# PC 15:1_16:1

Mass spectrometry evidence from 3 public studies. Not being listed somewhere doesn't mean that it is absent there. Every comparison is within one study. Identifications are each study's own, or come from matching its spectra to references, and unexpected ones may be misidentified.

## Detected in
• 1771 cells (Canis lupus familiaris) — 1 study
• 17CM98 cells (Canis lupus familiaris) — 1 study
• Abram cells (Canis lupus familiaris) — 1 study
• Angus cells (Canis lupus familiaris) — 1 study
• Bliley cells (Canis lupus familiaris) — 1 study
• C2 cells (Canis lupus familiaris) — 1 study
• CML10C2 cells (Canis lupus familiaris) — 1 study
• CML6M cells (Canis lupus familiaris) — 1 study
• CMT12 cells (Canis lupus familiaris) — 1 study
• CMT27 cells (Canis lupus familiaris) — 1 study
• CTAC cells (Canis lupus familiaris) — 1 study
• Cindy-HSA cells (Canis lupus familiaris) — 1 study
• D17 cells (Canis lupus familiaris) — 1 study
• DH82 cells (Canis lupus familiaris) — 1 study
• Den-HSA cells (Canis lupus familiaris) — 1 study
• Gracie cells (Canis lupus familiaris) — 1 study
• HMPOS cells (Canis lupus familiaris) — 1 study
• Jones cells (Canis lupus familiaris) — 1 study
• Kinsey cells (Canis lupus familiaris) — 1 study
• McKinley cells (Canis lupus familiaris) — 1 study
• Moresco cells (Canis lupus familiaris) — 1 study
• Nike cells (Canis lupus familiaris) — 1 study
• OS24 cells (Canis lupus familiaris) — 1 study
• OSA8 cells (Canis lupus familiaris) — 1 study
• PARKS cells (Canis lupus familiaris) — 1 study
• SB cells (Canis lupus familiaris) — 1 study
• STSA-1 cells (Canis lupus familiaris) — 1 study
• Tyler1 cells (Canis lupus familiaris) — 1 study
• Tyler2 cells (Canis lupus familiaris) — 1 study
• Yamane cells (Canis lupus familiaris) — 1 study
• dedifferentiated liposarcoma cells (Homo sapiens) — 1 study

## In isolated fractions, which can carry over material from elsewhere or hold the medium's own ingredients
• skeletal muscle, mitochondria (Mus musculus) — 1 study